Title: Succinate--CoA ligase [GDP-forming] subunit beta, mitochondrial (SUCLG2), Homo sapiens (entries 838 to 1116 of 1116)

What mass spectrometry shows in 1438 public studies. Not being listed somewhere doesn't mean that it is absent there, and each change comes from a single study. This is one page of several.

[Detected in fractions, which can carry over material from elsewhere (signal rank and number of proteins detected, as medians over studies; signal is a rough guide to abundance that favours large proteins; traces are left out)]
  fibroblasts, mitochondria  no. 280 of 2300 (1 study)
  MOLM-13 cells, mitochondria  no. 270 of 2100 (1 study)
  adipocytes, mitochondria  no. 260 of 2000 (1 study)
  stomach, ultrafiltrate below 10 kDa  no. 240 of 1700 (1 study)
  SH-SY5Y cells, mitochondria  no. 340 of 3000 (1 study)
  umbilical vein endothelial cells, mitochondria (Homo sapiens with Acinetobacter baumannii)  no. 320 of 2600 (1 study)
  blood serum, depleted of abundant proteins  no. 230 of 1200 (1 study)
  HAP1 cells, mitochondria  no. 340 of 2700 (1 study)
  MDA-MB-231 cells, membranes  no. 430 of 4300 (1 study)
  liver, RIPA-insoluble fraction  no. 260 of 1600 (1 study)
  HCT116 cells, mitochondria  no. 210 of 1000 (1 study)
  substantia nigra, synaptosomes  no. 220 of 1100 (1 study)
  LNCaP cells, extracellular vesicles  no. 420 of 3800 (1 study)
  glomerulus, extracellular matrix-enriched fraction  no. 220 of 1100 (1 study)
  K562 cells, NP-40-soluble fraction  no. 520 of 5400 (1 study)
  umbilical vein endothelial cells, mitochondria  no. 380 of 2900 (1 study)
  omentum, extracellular matrix  no. 200 of 730 (1 study)
  retina, RIPA buffer extract  no. 490 of 4600 (1 study)
  trophectoderm stem cells, nanovesicles  no. 330 of 2100 (1 study)
  glioblastoma cells, mitochondria-associated membranes  no. 630 of 7500 (1 study)
  MCF7 cells, membrane and organelle fraction  no. 310 of 1800 (1 study)
  LAPC-4 cells, extracellular vesicles  no. 560 of 5600 (1 study)
  plasma cells, cell surface  no. 440 of 3500 (1 study)
  retinal pigment epithelium, mitochondria-enriched fraction  no. 490 of 4100 (1 study)
  liver, RIPA-soluble fraction  no. 360 of 2200 (1 study)
  Caco-2 cells, membranes  no. 410 of 2600 (1 study)
  fibroblasts, mitochondria-enriched membranes  no. 450 of 3100 (1 study)
  engineered vascular tissue, soluble extract  no. 740 of 8100 (1 study)
  PC-3 cells, extracellular vesicles  no. 500 of 3600 (1 study)
  engineered vascular tissue, ECM-enriched extract (guanidine)  no. 740 of 7800 (1 study)
  spinal cord, synaptoneurosomes  no. 650 of 5500 (1 study)
  HEK293 cells, mitochondria  no. 490 of 2900 (7 studies, 79 to 960)
  IMR-90 cells, soluble fraction  no. 770 of 7100 (1 study)
  fibroblasts, organelles  no. 780 of 6700 (1 study)
  metastatic melanoma tissue, extracellular vesicles  no. 760 of 6000 (1 study)
  fibroblasts, organelles (Homo sapiens with Murine respirovirus)  no. 890 of 6700 (1 study)
  Huh7 cells, cytoplasm  no. 860 of 5700 (1 study)
  ARPE-19 cells, extracellular vesicles  no. 500 of 1700 (1 study)
  skin, amyloid fibril extract  no. 530 of 1900 (1 study)
  lung, soluble fraction  no. 590 of 2300 (1 study)
  kidney organoids, cellular fraction  no. 800 of 4100 (1 study)
  kidney organoids, extracellular matrix  no. 750 of 3500 (1 study)
  cerebral cortex, sarkosyl-insoluble fraction  no. 550 of 1800 (1 study)
  HCT116 cells, cytoplasm  no. 730 of 3200 (1 study)
  fibroblasts, nucleus  no. 1000 of 6600 (1 study)
  HEK293 cells, nucleoplasm  no. 780 of 3700 (2 studies, 690 to 880)
  retina, lysis buffer extract  no. 860 of 4400 (1 study)
  AMO-1 cells, cell surface  no. 660 of 2400 (2 studies, 650 to 680)
  induced pluripotent stem cells, mitochondria-enriched membranes  no. 800 of 3300 (1 study)
  HCT116 cells, nucleus  no. 890 of 4100 (2 studies, 820 to 960)
  pancreatic cancer cell lines, cell surface  no. 840 of 3600 (1 study)
  fibroblasts, nucleus (Homo sapiens with Murine respirovirus)  no. 1200 of 6600 (1 study)
  RPMI 8226 cells, cell surface  no. 840 of 3400 (1 study)
  BEAS-2B cells, cytoplasm  no. 920 of 3800 (1 study)
  liver, microsomes  no. 990 of 3800 (1 study)
  IMR-90 cells, insoluble fraction  no. 1400 of 7300 (1 study)
  K562 cells, lysosomes  no. 1000 of 3700 (1 study)
  foreskin fibroblasts, cytoplasm  no. 1300 of 5900 (1 study)
  bronchial epithelial cells, mucus  no. 1100 of 4000 (1 study)
  cerebral cortex, synaptoneurosomes  no. 1400 of 5400 (1 study)
  HEK293 cells, soluble fraction  no. 1200 of 4300 (1 study)
  HEK293F cells, cytoplasm  no. 1500 of 5700 (1 study)
  HEK293T cells, microsomes  no. 1600 of 6400 (1 study)
  cerebral cortex, microvessels  no. 1700 of 6100 (1 study)

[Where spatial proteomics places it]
  mitochondrion  U2OS cells, NCI-H1975 cells, NCI-H2009 cells, NCI-H727 cells, Flp-In 293 cells, MRC-5 cells, HFFF2 cells, fibroblasts, liver, HEK293 cells, SGBS adipocytes, THP-1 cells, iNeurons, iPSC-CMs, CFBE41o- cells, A549 cells

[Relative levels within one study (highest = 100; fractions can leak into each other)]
  SK-BR-3 cells 100, HCC1569 cells 87, MCF7 cells 73, HCC1937 cells 70, down to BT-549 cells 35
  HCC1419 cells 100, T47D cells 86, MCF7 cells 77, BT-20 cells 69, down to CAL-51 cells 37
  hepatocytes 100, Kupffer cells 43, hepatic stellate cells 6, liver sinusoidal endothelial cells 5
  foreskin fibroblasts 100, embryoid bodies 33, induced pluripotent stem cells 27
  HT-29 cells 100, RKO cells 83, induced pluripotent stem cells 30
  foreskin fibroblasts 100, embryoid bodies 84, embryonic stem cells 51
  EBV B lymphoblastoid cells cell surface 100, SUP-B15 cells cell surface 61, SEM cells cell surface 53, REH cells cell surface 52, down to BEL-1 cells cell surface 18
  ME-1 cells 100, SD-1 cells 94, MM1 cells 85, SKM-1 cells 82, down to NB4 cells 25
  TALL-104 cells 100, Kasumi-10 cells 87, COG-LL-356h cells 74, MN-60 cells 70, down to NALM-6 cells 16
  SU.86.86 cells 100, TT cells 83, KYSE-270 cells 53, COR-L24 cells 26
  foreskin fibroblasts 100, 2102Ep cells 17, embryonic stem cells 13
  Caco-2 cells membranes 100, SK-BR-3 cells membranes 21
  NUGC cells 100, MKN cells 7, HFE cells 3
  HUVEC 100, iPSC-derived endothelial cells 71, induced pluripotent stem cells 22
  fractions of trophectoderm stem cells: nanovesicles 100, whole 34, extracellular vesicles 6
  SK-N-AS cells 100, Jurkat cells 76, HEK293T cells 63, CAL-33 cells 46
  adipocytes 100, white adipose tissue 56, stromal vascular fraction 47
  HepG2 cells 100, SNU-387 cells 98, HuH-1 cells 94, Hep3B cells 85, down to HLF cells 41
  SK-MEL-2 cells 100, MCF7 cells 98, NCI-H1975 cells 93, SK-MEL-147 cells 92, down to BLM cells 18
  AsPC-1 cells 100, Panc 10.05 cells 91, HPAC cells 49, MIA PaCa-2 cells 42, down to PANC-1 cells 24
  HepG2 cells 100, SNU-387 cells 97, HuH-1 cells 95, Hep3B cells 85, down to PH5CM-LTb1 cells 32
  NCI-H1437 cells culture medium 100, NCI-H1975 cells culture medium 56, NCI-H23 cells culture medium 35
  KURAMOCHI cells 100, CaOV3 cells 99, OVSAHO cells 74, ES-2 cells 58, down to IGROV1 cells 33
  fractions of neural stem cells: cytosol 100, whole 85, nucleus 20
  MCF10A cells 100, MDA-MB-231 cells 23, BT-549 cells 11
  terminal ileum 100, proximal colon 61, distal colon 44
  fractions of HEK293T cells: whole 100, microsomes 25, REEP5-positive ER membrane vesicles 17
  fractions of HEK293T cells: whole 100, SEC61b-positive ER membrane vesicles 27, microsomes 22
  fractions of MDA-MB-231 cells: motile vesicles 100, blebbisomes 42, large extracellular vesicles 14, small extracellular vesicles 3

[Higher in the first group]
  human 1BR3-hTERT immortalized fibroblasts; 6 Gy irradiation (48 h) vs untreated, in PBRM1 knockout cells: 1.3× (n=2)
  human 22Rv1 prostate cancer cells vs human RWPE-1 benign prostate epithelial cells; 22Rv1 prostate cancer cells vs benign RWPE-1 cells, both in MEM: 3.3× (n=3)
  primary human brain astrocytes cultured from healthy cortical tissue; HIV-1 and SARS-CoV-2 co-infection vs mock: 1.5× (n=3)
  human bone marrow-derived mesenchymal stromal cells expanded in culture; adipogenic differentiation (14 days) vs undifferentiated: 2.4× (n=5)
  human cerebral organoids derived from stem cells; day 25 vs day 0 of differentiation: 1.3× (n=4)
  human cerebral organoids derived from stem cells; day 43 vs day 0 of differentiation: 1.4× (n=4)
  human neocortex-derived neuroepithelial stem cell cultures; 30 days of differentiation vs undifferentiated stem cells: 1.6× (n=3)
  human neocortex-derived neuroepithelial stem cell cultures; 60 days of differentiation vs undifferentiated stem cells: 2× (n=3)
  human neocortex-derived neuroepithelial stem cell cultures; 90 days of differentiation vs undifferentiated stem cells: 2.3× (n=3)
  human neocortex-derived neuroepithelial stem cell cultures; 120 days of differentiation vs undifferentiated stem cells: 2.2× (n=2)
  adipocytes differentiated in culture from stromal vascular fraction cells of human subcutaneous adipose tissue; rosiglitazone vs solvent control: 4.1× (n=7)
  embryoid bodies differentiated from human HS980 embryonic stem cells vs human HS980 embryonic stem cells; embryoid body differentiation vs undifferentiated stem cells: 1.6× (n=3)
  human EW-7 Ewing sarcoma cells with doxycycline-inducible EWSR1-FLI1 shRNA; doxycycline-induced EWSR1-FLI1 knockdown vs untreated: 1.6× (n=3)
  human HCC827 lung adenocarcinoma cells; gefitinib-resistant HCC827/GR vs parental HCC827: 3.1× (n=3)
  human HEK293 cells; MRPS27 knockout vs wild type: 2× (n=4)
  human HEK293 Flp-In T-REx cells; ATP5MG-tFT vs ILE-Deg-tFT expression: 1.8× (n=4)
  CD34-positive hematopoietic stem cells from mobilized peripheral blood of healthy donors, expanded in vitro; 14 days on 2D polystyrene vs day 0: 1.9× (n=4)
  CD34-positive hematopoietic stem cells from mobilized peripheral blood of healthy donors, expanded in vitro; 14 days on 3D PDMS scaffolds vs day 0: 1.9× (n=4)
  human induced pluripotent stem cells undergoing hepatogenic differentiation; day 12 of hepatogenic differentiation vs day 0 undifferentiated: 5.5× (n=4)
  human induced pluripotent stem cells undergoing hepatogenic differentiation; day 12 of HC3X differentiation vs day 0 undifferentiated: 12× (n=4)
  human induced pluripotent stem cells undergoing hepatogenic differentiation; day 20 of HC3X differentiation vs day 0 undifferentiated: 17× (n=4)
  human HMC3 microglial cells; narciclasine (24 h) vs DMSO: 1.8× (n=3)
  human HMC3 microglial cells; Torin2 (24 h) vs DMSO: 1.9× (n=3)
  human imBMEP-A immortalized bone marrow erythroid progenitor cells; day 7 vs day 0 of differentiation: 1.6× (n=8)
  NP-40-insoluble fraction of human IMR90 lung fibroblasts; replicative senescent vs proliferative: 1.6× (n=4)
  induced hepatocytes differentiated from human iPSCs in culture vs human induced pluripotent stem cells; induced hepatocytes vs iPSCs, both control: 7.3× (n=5)
  H9 human embryonic stem cells differentiating into induced neurons by NGN2 induction; day 2 vs day 0 of neuronal differentiation: 1.8× (n=2)
  H9 human embryonic stem cells differentiating into induced neurons by NGN2 induction; day 4 vs day 0 of neuronal differentiation: 2× (n=2)
  H9 human embryonic stem cells differentiating into induced neurons by NGN2 induction; day 6 vs day 0 of neuronal differentiation: 1.9× (n=2)
  H9 human embryonic stem cells differentiating into induced neurons by NGN2 induction; day 8 vs day 0 of neuronal differentiation: 1.9× (n=2); this study has 2 more such comparisons
  infrarenal abdominal aorta tissue from human adults; aneurysm tissue without thrombus vs control aorta: 2.1× (n=5)
  human iPSC-derived cardiomyocytes; day 60 vs day 5 of maturation, wild type: 54× (n=3)
  human iPSC-derived cardiomyocytes; day 60 vs day 5 of maturation, cTnC D65A mutant: 2.8× (n=3)
  human iPSC-derived endothelial cells vs human induced pluripotent stem cells; iPSC-derived endothelial cells (day 21) vs undifferentiated iPSCs: 3.3× (n=3)
  human induced pluripotent stem cells differentiated into keratinocytes in culture; day 17 of differentiation vs day 0: 3.6× (n=5)
  human KOLF2.1J iPSCs differentiated into neurons in culture; day 3 of neuronal differentiation vs undifferentiated iPSCs: 2.5× (n=5)
  human KOLF2.1J iPSCs differentiated into neurons in culture; day 7 of neuronal differentiation vs undifferentiated iPSCs: 1.9× (n=5)
  human KOLF2.1J iPSCs differentiated into neurons in culture; day 10 of neuronal differentiation vs undifferentiated iPSCs: 1.9× (n=5)
  human NGN3-inducible iPSC-derived neurons (NGN3m line) differentiated in culture; day 5 vs day 0 of doxycycline-induced NGN3 differentiation: 1.9× (n=3)
  human NGN3-inducible iPSC-derived neurons (NGN3m line) differentiated in culture; day 5 vs day 3 of doxycycline-induced NGN3 differentiation: 1.5× (n=3)
  human Ff-I01 iPSCs differentiated into hepatocyte-like cells in 2D culture; day 7 of differentiation vs day 0 iPSCs: 1.7× (n=3)
  human Ff-I01 iPSCs differentiated into hepatocyte-like cells in 2D culture; day 9 of differentiation vs day 0 iPSCs: 2.2× (n=3)
  human Ff-I01 iPSCs differentiated into hepatocyte-like cells in 2D culture; day 11 of differentiation vs day 0 iPSCs: 3.4× (n=3)
  human Ff-I01 iPSCs differentiated into hepatocyte-like cells in 2D culture; day 13 of differentiation vs day 0 iPSCs: 5× (n=3); this study has 2 more such comparisons
  human jejunal enteroids derived from adult stem cells; basal-out suspension culture vs Matrigel culture, both in differentiation medium for 6 days: 1.9× (n=4)
  human jejunal enteroids derived from adult stem cells; apical-out suspension culture vs Matrigel culture, both in differentiation medium for 6 days: 2.5× (n=4)
  human K562 cells with SNORD127 gene inactivated; PMA vs untreated, in SNORD127-inactivated cells: 1.7× (n=3)
  immortalized human KM155C25 skeletal muscle satellite cells; differentiation day 1 (24 h) vs proliferating myoblasts (day -1): 1.4× (n=3)
  immortalized human KM155C25 skeletal muscle satellite cells; differentiation day 2 (48 h) vs proliferating myoblasts (day -1): 1.4× (n=3)
  fresh-frozen tumour tissue from patients with liver or bile duct cancers; hepatocellular carcinoma vs intrahepatic cholangiocarcinoma on normal liver: 2× (n=6)
  human LNCaP prostate cancer cells vs human RWPE-1 benign prostate epithelial cells; LNCaP prostate cancer cells vs benign RWPE-1 cells, both in MEM: 2.9× (n=3)
  human LNCaP cells; compound T (48 h) vs DMSO: 1.6× (n=3)
  human MCF-7 breast cancer cells FACS-sorted from 3D spheroids; co-culture with neural progenitor cells vs spheroids alone: 1.3× (n=4)
  human MDA-MB-231 breast cancer cells; palbociclib (7 days) vs DMSO, in serum-containing medium: 1.7× (n=2)
  human MDA-MB-231 breast cancer cells; palbociclib (7 days) vs DMSO, serum-free medium for the last 24 h: 1.7× (n=3)
  serum-free culture medium of human MDA-MB-231 breast cancer cells; palbociclib (7 days) vs DMSO: 1.8× (n=3)
  human MDA-MB-231 triple-negative breast cancer cells; radioresistant vs parental (radiosensitive): 2.1× (n=3)
  surface proteins of human monocyte-derived macrophages differentiated in culture from CD14+ blood monocytes; interferon gamma (M1 polarisation) vs M-CSF-only control: 1.4× (n=2)
  neural progenitor cells differentiated from human induced pluripotent stem cells vs human induced pluripotent stem cells; neural progenitor cells vs pluripotent stem cells: 2.3× (n=6)
  pancreatic cells differentiated in vitro from human embryonic stem cell line HUES8; day 59 duct-like organoids vs day 13 pancreatic progenitors: 3.3× (n=3)
  human PaTu-8988T pancreatic cancer cells; 5 uM brequinar (24 h) vs DMSO: 1.3× (n=3)
  human ReNcell neural stem cells differentiated into neurons; day 8 vs day 0 of neuronal induction, 2D culture: 1.4× (n=2)
  human ReNcell neural stem cells differentiated into neurons; day 18 vs day 0 of neuronal induction, 2D culture: 1.7× (n=2)
  human ReNcell neural stem cells differentiated into neurons; day 3 vs day 0 of neuronal induction, 3D culture: 1.4× (n=2)
  human ReNcell neural stem cells differentiated into neurons; day 8 vs day 0 of neuronal induction, 3D culture: 1.5× (n=2)
  human ReNcell neural stem cells differentiated into neurons; day 18 vs day 0 of neuronal induction, 3D culture: 1.7× (n=2)
  human SH-SY5Y neuroblastoma cells; retinoic acid (7 days) vs vehicle: 1.8× (n=3)
  human SH-SY5Y neuroblastoma cells; retinoic acid in 10% FBS for 6 days vs undifferentiated: 1.7× (n=3)
  human SH-SY5Y neuroblastoma cells; differentiation for 10 days vs undifferentiated, wild type: 2.1× (n=3)
  vastus lateralis skeletal muscle of adult men; long-term endurance training vs untrained, in men: 1.8× (n=9)
  vastus lateralis skeletal muscle of adult women; long-term endurance training vs untrained, in women: 1.6× (n=8)
  patient-derived SU-DIPGXIII diffuse midline glioma cells; FB23-2 (8 µM, 24 h) vs DMSO: 1.6× (n=3)
  laser-microdissected grey matter of temporal cortex from human post-mortem brain; semantic dementia vs non-demented controls: 2.2× (n=22)
  PMA-differentiated human THP-1 macrophages; MVA infection (12 h) vs mock-infected (12 h): 1.5× (n=2)
  PMA-differentiated human THP-1 macrophages; MVA infection with cytosine arabinoside (12 h) vs mock-infected (12 h): 1.5× (n=2)
  PMA-differentiated human THP-1 macrophages vs human THP-1 cells; PMA-differentiated M0 macrophages vs undifferentiated THP-1 monocytes: 2× (n=3)
  human naive pluripotent stem cells differentiated in 2D culture toward trophectoderm; 2% DMSO vs N2B27 medium without DMSO: 3×
  chromatin fraction of human U2OS cells; H2O2 (60 min) vs untreated: 3.9× (n=4)

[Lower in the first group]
  ascending colon biopsies from pediatric patients; Crohn's disease affected area vs control: 2.6× (n=32)
  ascending colon biopsies from pediatric patients; ulcerative colitis affected area vs control: 3.1× (n=30)
  ascending colon biopsies from pediatric patients; Crohn's disease affected area vs non-affected area: 2.3× (n=32)
  ascending colon biopsies from pediatric patients; ulcerative colitis affected area vs non-affected area: 2.3× (n=9)
  primary B cells isolated from human peripheral blood and cultured; EBV infection (2 days) vs uninfected: 1.6× (n=3)
  primary B cells isolated from human peripheral blood and cultured; EBV infection (4 days) vs uninfected: 2.1× (n=3)
  primary B cells isolated from human peripheral blood and cultured; EBV infection (7 days) vs uninfected: 2.3× (n=3)
  primary B cells isolated from human peripheral blood and cultured; EBV infection (14 days) vs uninfected: 2× (n=3)
  primary B cells isolated from human peripheral blood and cultured; EBV infection (28 days) vs uninfected: 1.9× (n=3)
  human BT-549 breast cancer cells vs human MCF-10A breast epithelial cells; BT-549 triple-negative breast cancer cells vs non-tumorigenic MCF-10A cells: 8.7× (n=9)
  human C3A hepatocellular carcinoma cells; 3D culture vs 2D culture: 1.7× (n=3)
  engineered cardiac microtissues from human embryonic stem cell-derived cardiomyocytes and fibroblasts; hESC-macrophage engraftment vs no macrophages, day 14: 1.5× (n=9)
  formalin-fixed paraffin-embedded tissue from colorectal cancer patients; primary colorectal cancer tumour vs normal colon tissue: 1.7× (n=16)
  colon tissue from colorectal cancer patients; colorectal cancer tumor vs adjacent normal tissue: 2× (n=45)
  colorectal carcinoma tissue vs colorectal adenoma tissue; colorectal cancer vs adenoma: 2.2× (n=30)
  colorectal adenocarcinoma tissue of colorectal cancer patients vs colonic mucosa of colorectal cancer patients; colorectal adenocarcinoma vs matched benign colonic mucosa: 2.1× (n=15)
  cortical neurons differentiated from human induced pluripotent stem cells vs neural progenitor cells differentiated from human induced pluripotent stem cells; neurons vs neural progenitor cells: 2× (n=6)
  10-week cortical organoids differentiated from human induced pluripotent stem cells vs human induced pluripotent stem cells (UCLiOO017-A-1 line); cortical organoids (BrainPhys medium) vs undifferentiated iPSCs: 1.9× (n=3)
  human DU145 prostate cancer cells; GC7 vs untreated: 3.2× (n=3)
  microdissected parenchymal regions of pancreas from pancreatic ductal adenocarcinoma patients; neoplastic parenchyma vs histologically healthy acinar parenchyma: 1.7× (n=9)
  hepatic progenitor cells (day 9 of differentiation) derived from human embryonic stem cells; HNF4A DNA-binding domain deletion vs wild type, at day 9: 1.6× (n=4)
  immature hepatocytes (day 16 of differentiation) derived from human embryonic stem cells; HNF4A DNA-binding domain deletion vs wild type, at day 16: 3.3× (n=4)
  human HT-1080 fibrosarcoma cells; elesclomol with CuCl2 vs vehicle (DMSO): 1.3× (n=3)
  ileal biopsies from patients with Crohn's disease; ulcer edge vs paired non-involved tissue: 1.5× (n=8)
  human induced pluripotent stem cells 201B7 vs human dermal fibroblasts HDF1388 in culture; iPSC 201B7 vs parental dermal fibroblasts: 5.2× (n=3)
  intestinal biopsies (ileum or colon) from newly diagnosed, treatment-naive patients and healthy controls; Crohn's disease vs healthy control: 1.7× (n=67)
  human K029A melanoma cells; chronic BRAF-inhibitor resistant vs parental, both DMSO-treated: 1.4× (n=3)
  lysosomes isolated by Lyso-IP from human K562 CRISPRi cells (total lysosomal extract); MYLIP knockdown vs non-targeting control: 1.4× (n=3)
  adjacent non-tumour kidney tissue from patients with chromophobe renal cell carcinoma; chromophobe renal cell carcinoma tumour vs adjacent healthy kidney tissue: 2× (n=10)
  formalin-fixed paraffin-embedded kidney explant tissue from humans; diabetic kidney disease vs non-diseased kidney: 1.7× (n=5)
  kidney organoids differentiated from human induced pluripotent stem cells; day 34 vs day 22 of differentiation: 1.7× (n=3)
  liver tissue from patients with hepatocellular carcinoma; hepatocellular carcinoma tumor vs adjacent non-tumor tissue: 2.3× (n=124)
  liver tissue of hepatocellular carcinoma patients; hepatocellular carcinoma tumor vs matched adjacent non-tumor tissue: 1.5× (n=8)
  formalin-fixed paraffin-embedded liver tissue from patients with hepatocellular carcinoma; lymphocyte-rich hepatocellular carcinoma vs adjacent normal tissue: 1.5× (n=13)
  immune cell-depleted cell pellets (tumor, hepatocyte and stromal cells) from liver tissue of patients with hepatocellular carcinoma; hepatocellular carcinoma tumor vs adjacent non-tumorous liver: 1.6× (n=29)
  RIPA-soluble protein fraction of human liver tissue; severe alcohol-related hepatitis vs healthy liver: 2.5× (n=11)
  RIPA-soluble protein fraction of human liver tissue; alcohol-related cirrhosis vs healthy liver: 1.9× (n=11)
  RIPA-insoluble protein fraction of human liver tissue; severe alcohol-related hepatitis vs alcohol-related cirrhosis: 2.5× (n=11)
  human LUHMES cells differentiated towards neurons in culture; day 15 of differentiation vs day 0, wild type: 2.4× (n=3)
  early-stage non-small cell lung cancer tumours; squamous cell carcinoma vs adenocarcinoma: 1.4× (n=32)
  early-stage non-small cell lung cancer tumours; large cell neuroendocrine carcinoma vs adenocarcinoma: 1.5× (n=10)
  human MDA-MB-231 triple-negative breast cancer cells; TR-57 (150 nM, 48 h) vs DMSO vehicle: 3.5× (n=11)
  human MDA-MB-231 breast cancer cells vs human MCF-10A breast epithelial cells; MDA-MB-231 triple-negative breast cancer cells vs non-tumorigenic MCF-10A cells: 4.2× (n=9)
  WHO grade I meningioma tumour tissue from patients; formalin-fixed paraffin-embedded vs fresh frozen preservation: 2× (n=8)
  formalin-fixed paraffin-embedded pancreas tissue from people; pancreatoblastoma vs normal: 2.7× (n=9)
  formalin-fixed paraffin-embedded pancreas tissue from people; pancreatic ductal adenocarcinoma vs normal: 2.6× (n=9)
  human induced pluripotent stem cell-derived retinal pigment epithelium monolayers; 48 h after enzymatic dissociation vs undissociated monolayer: 1.4× (n=3)
  sonicate fluid from arthroplasty components removed at revision surgery from people; periprosthetic joint infection vs non-infectious arthroplasty failure: 2.8× (n=24)

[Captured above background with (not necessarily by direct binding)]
  anti-HA pull-downs from human A549 cells expressing HA-tagged viral proteins; HA-SARS-CoV ORF3b pull-down vs control pull-down: quantified only in SARS ORF3b (n=4)
  anti-FLAG pull-downs from human BT-12 atypical teratoid rhabdoid tumor cells; 3xFLAG-AMBRA1 pull-down vs 3xFLAG alone: 3.3× (n=5)
  anti-FLAG pull-downs from human cultured cells; COX4-Flag pull-down vs COA7 knockout control: 2.7× (n=3)
  streptavidin pull-downs of BioID-labelled proteins from human Flp-In T-REx 293 cells; UXT BioID vs EGFP BioID, starvation: quantified only in UXT starved (n=3)
  anti-FLAG pull-downs from human HaCaT keratinocytes expressing FLAG-tagged dengue virus envelope protein; wild-type envelope pull-down vs control pull-down: 3.6× (n=3)
  streptavidin pull-downs of biotin-labelled proteins from human HEK293 cells expressing mitochondrial matrix-targeted APEX2; MTS-APEX2 labelling pull-down vs negative control: quantified only in MTS-APEX2 (n=3)
  antibody-guided proximity-labeling pull-downs from human HEK293T cells; anti-TOMM20 antibody vs control IgG: 8.2× (n=3)
  streptavidin pull-downs of biotinylated proteins from human HEK293T cells transiently expressing APEX2 fusion proteins; GPER1-APEX2 proximity labelling vs APEX2-NES control: 3× (n=3)
  streptavidin pull-downs of biotinylated proteins from human HEK293T cells transiently expressing APEX2 fusion proteins; GPER1-APEX2 with estradiol vs APEX2-NES control: 3× (n=3)
  anti-FLAG pull-downs from human HEK293T cells; FLAG-USP19 pull-down vs FLAG-MXRA8 pull-down: 4.1× (n=4)
  anti-His pull-downs from human HEK293T Flp-In T-REx cells after DSP cross-linking and digitonin lysis; AFG3L2-His pull-down vs cells without His-tagged bait: 2.3× (n=4)
  anti-His pull-downs from human HEK293T Flp-In T-REx cells after DSP cross-linking and digitonin lysis; AFG3L2 E408Q-His pull-down vs cells without His-tagged bait: 2.4× (n=4)
  GFP-Trap pull-downs from transfected human RPE-1 cells; LAMTOR1-GFP pull-down vs GFP alone, in USP32 wild-type cells: 3.2× (n=3)
  anti-GFP nanobody pull-downs from nuclear extracts of human U2OS cells; YFP-PML pull-down vs wild-type control pull-down, both treated with 1 uM arsenic for 2 h: quantified only in YFP-PML arsenic (n=4)

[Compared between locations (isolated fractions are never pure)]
  Homo sapiens; embryonal carcinoma cells vs foreskin fibroblasts: 5.6× lower (n=3)
  Homo sapiens; primary adipocytes vs stromal vascular fraction: 2× higher (n=7)
  Homo sapiens CD4+ T cells; membrane/organelle fraction vs cytosol, resting cells: 6.3× higher (n=3)
  cortical brain tissue of healthy adult humans; isolated cerebral vessels vs bulk cortical tissue: 5.2× higher (n=4)
  Homo sapiens cultured cells; nucleus vs cytoplasm in mock-infected cells: 8.4× lower (n=4)
  Homo sapiens; embryonic stem cells vs foreskin fibroblasts: 6.9× lower (n=3)
  Homo sapiens; fibroblasts vs embryonic stem cells: 4.1× higher (n=3)
  Homo sapiens; fibroblastic focus vs adjacent alveoli: 2.5× lower (n=6)
  Homo sapiens; fibroblasts vs iPSCs: 3.8× higher (n=3)
  Homo sapiens; foreskin fibroblasts vs H9 embryonic stem cells: 1.7× higher (n=3)
  Homo sapiens; foreskin fibroblasts vs HS980 embryonic stem cells: 1.9× higher (n=3)
  Homo sapiens foreskin fibroblasts; nuclear vs cytoplasmic fraction, mock-infected: 4.3× lower (n=3)
  Homo sapiens; tumor cell regions vs cancer-associated fibroblast regions: 1.7× higher (n=3)
  Homo sapiens; HCT116 vs HCT15 cells, both with BSA vehicle: 1.6× higher (n=6)
  Homo sapiens HEK293F cells; nuclear fraction vs cytoplasmic fraction: quantified only in cytoplasm input (n=4)
  human HEK293T cells expressing cleavable epitope-tagged REEP5; microsomes vs cell lysate: 4× lower (n=3)
  human HEK293T cells expressing cleavable epitope-tagged SEC61b; microsomes vs cell lysate: 4.6× lower (n=3)
  Homo sapiens; hepatic stellate cells vs hepatocytes: 15× lower (n=3)
  Homo sapiens; HepG2 cells vs PH5CH hepatocytes: 2× higher (n=3)
  Homo sapiens; HT-29 cells vs iPSCs: 3.4× higher (n=3)
  Homo sapiens; HUVECs vs iPSCs: 4.5× higher (n=3)
  extracellular vesicles from conditioned medium of human Jurkat cells; 100,000 g pellet vs 10,000 g pellet: 2.8× lower (n=3)
  Homo sapiens; KURAMOCHI vs NIHOVCAR3 cells: 1.9× higher (n=6)
  Homo sapiens; liver sinusoidal endothelial cells vs hepatocytes: 22× lower (n=3)
  laser-microdissected formalin-fixed paraffin-embedded lung sections from people with idiopathic pulmonary fibrosis; blood vessels vs alveoli: 2.4× lower (n=3)
  Homo sapiens; MCF-7 vs HEK293 cells: 3.5× higher (n=3)
  extracellular vesicles from human MDA-MB-231 breast cancer cells; MoVes vs small EVs: 34× higher (n=3)
  Homo sapiens; monocytes vs CD8+ T cells: 2.3× lower (n=4)
  human neural stem cells; nucleus vs whole cell input: 4.1× lower (n=4)
  human neural stem cells; nucleus vs cytosol: 4.7× lower (n=4)
  Homo sapiens; hSYN1::dTomato+ neurons vs SOX2::EGFP+ progenitors at day 40: 1.9× lower (n=3)
  Homo sapiens; hSYN1::dTomato+ neurons vs SOX2::EGFP+ progenitors at day 60: 1.9× lower (n=3)
  Homo sapiens; hSYN1::dTomato+ neurons vs SOX2::EGFP+ progenitors at day 90: 1.8× lower (n=3)
  Homo sapiens; hSYN1::dTomato+ neurons vs SOX2::EGFP+ progenitors at day 120: 1.6× lower (n=3)
  Homo sapiens; islets vs exocrine tissue, non-pregnant: 2× lower (n=6)
  Homo sapiens; stroma vs tumor epithelium: 2.1× lower (n=15)
  Homo sapiens; RKO cells vs iPSCs: 2.8× higher (n=3)
  Homo sapiens cell surface; RS4;11 B-ALL cells vs EBV B lymphoblastoid cells: 4.4× lower (n=3)
  Homo sapiens; SCC-25 cells vs HSC-6 cells: 1.6× lower (n=3)
  Homo sapiens skeletal muscle; type II vs type I fibers, before training: 1.5× lower (n=12)
  Homo sapiens; subacromial bursa vs supraspinatus tendon: 2.2× higher (n=7)
  Homo sapiens trophectoderm stem cells; extruded nanovesicles vs whole cell lysate: 2.3× higher (n=5)
  Homo sapiens trophectoderm stem cells; extracellular vesicles vs whole cell lysate: 5.3× lower (n=6)

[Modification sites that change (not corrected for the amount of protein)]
  S202 phosphorylation (Q96I99): human cardiac myocytes (HCM) in culture; 10% serum (10 min) vs untreated: 2.7× higher (n=4)